## Cavia porcellus SAMD9L – SAM domain-containing protein [H0W7Y2]

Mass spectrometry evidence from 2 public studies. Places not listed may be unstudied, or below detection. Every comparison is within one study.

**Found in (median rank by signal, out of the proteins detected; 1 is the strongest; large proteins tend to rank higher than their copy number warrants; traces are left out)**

- choroid; #1100 of 6700 (1 study)
- sclera; #1700 of 6100 (1 study)

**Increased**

- aortic constriction plus isoproterenol heart failure vs sham control — left ventricle free wall of guinea pig hearts — 1.6x (n=4)